## Plasma proteome of sedentary male mice on a high-fat versus chow diet

Male C57BL/6J mice were fed a high-fat diet (45% of calories from fat) or standard chow ad libitum and were not exercised. Plasma was collected in the fed state and analysed without depletion by data-independent mass spectrometry. On a high-fat diet, mice overeat calories, become obese and often develop fatty liver.

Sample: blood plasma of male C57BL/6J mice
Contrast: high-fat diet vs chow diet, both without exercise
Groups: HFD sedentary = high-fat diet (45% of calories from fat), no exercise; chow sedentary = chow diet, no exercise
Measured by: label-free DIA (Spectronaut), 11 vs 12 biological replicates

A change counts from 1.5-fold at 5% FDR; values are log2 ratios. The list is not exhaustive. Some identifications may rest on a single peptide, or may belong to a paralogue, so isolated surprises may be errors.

Of 308 proteins tested, 21 were higher and 20 lower in “HFD sedentary” than in “chow sedentary”.

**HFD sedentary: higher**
gene name	accession	description	log2 fold change	same direction in
Aldob	Q91Y97	Fructose-bisphosphate aldolase B	+3.1	11/11
Fabp4	P04117	Fatty acid-binding protein, adipocyte	+2.3	9/9
Hp	Q61646	Haptoglobin	+2.3	11/11
Apoe	P08226	Apolipoprotein E	+1.5	11/11
Saa2	P05367	Serum amyloid A-2 protein	+1.5	10/11
Serpina7	P61939	Thyroxine-binding globulin	+1.4	10/11
Apoc2	Q05020	Apolipoprotein C-II	+1.3	11/11
Saa1	P05366	Serum amyloid A-1 protein	+1.2	11/11
Saa4	P31532	Serum amyloid A-4 protein	+1.0	11/11
Ca3	P16015	Carbonic anhydrase 3	+0.9	8/9
Apon	G3X9D6	Apolipoprotein N	+0.9	11/11
Gpld1	O70362	Phosphatidylinositol-glycan-specific phospholipase D	+0.8	11/11
Apoa4	P06728	Apolipoprotein A-IV	+0.8	11/11
Apoc1	P34928	Apolipoprotein C-I	+0.8	10/11
Pon1	P52430	Serum paraoxonase/arylesterase 1	+0.8	11/11
Apoa2	P09813	Apolipoprotein A-II	+0.8	11/11
Bche	Q03311	Cholinesterase	+0.7	10/11
Hrg	Q9ESB3	Histidine-rich glycoprotein	+0.7	11/11
Sod3	O09164	Extracellular superoxide dismutase [Cu-Zn]	+0.7	10/11
Spp2	Q8K1I3	Secreted phosphoprotein 24	+0.6	11/11
Lbp	Q61805	Lipopolysaccharide-binding protein	+0.6	9/9

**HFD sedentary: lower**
symbol	accession	protein	log2 fold change	same direction in
Serpina1e	Q00898	Alpha-1-antitrypsin 1-5	-2.4	11/11
Igha	A0A0A6YXW6	Immunoglobulin heavy constant alpha	-1.6	11/11
Lifr	P42703	Leukemia inhibitory factor receptor	-1.5	11/11
Ighv5-4	A0A075B5P9	Immunoglobulin heavy variable 5-4	-1.2	6/6
Mup7	Q58EV3	Major urinary protein 1,Major urinary protein 7 (Fragment),Major urinary protein 7	-1.1	8/9
Cfd	P03953	Complement factor D	-1.1	11/11
C8b	Q8BH35	Complement component C8 beta chain	-1.1	11/11
Igkv4-80	A0A075B5L7	Immunoglobulin kappa variable 4-80	-1.0	9/9
Egfr	Q01279	Epidermal growth factor receptor	-1.0	10/11
Apom	Q9Z1R3	Apolipoprotein M	-1.0	11/11
Ighv14-1	A0A075B5R4	Immunoglobulin heavy variable 14-1	-0.9	7/8
Igkv2-137	A0A0B4J1H6	Immunoglobulin kappa chain variable 2-137	-0.9	10/11
Igkv6-23	A0A140T8N5	Immunoglobulin kappa variable 6-23	-0.8	11/11
Igkv14-100	A0A0G2JG36	Immunoglobulin kappa chain variable 14-100 (Fragment),Immunoglobulin kappa chain variable 14-100	-0.8	11/11
C8g	Q8VCG4	Complement component C8 gamma chain	-0.8	11/11
Mup20	Q5FW60	Major urinary protein 20	-0.7	8/11
Igkv5-43	A0A0B4J1J2	Immunoglobulin kappa chain variable 5-43	-0.7	10/11
Ighv1-39	A0A075B5V5	Immunoglobulin heavy variable 1-39	-0.7	9/9
Igkv8-30	A0A140T8M3	Immunoglobulin kappa chain variable 8-30	-0.6	10/11
Serpina3k	P07759	Serine protease inhibitor A3K	-0.6	11/11

Apolipoproteins (E, C-I, C-II, A-II, A-IV, N) and the acute-phase proteins haptoglobin and serum amyloid A are higher on the high-fat diet. Aldolase B, a liver enzyme, rises most strongly, followed by adipocyte fatty acid-binding protein and haptoglobin. Lower levels include adipsin (complement factor D), several major urinary proteins and alpha-1-antitrypsin 1-5, which are liver or fat products sensitive to metabolic and hormonal state, along with many immunoglobulin variable regions that mostly reflect antibody repertoires differing between animals.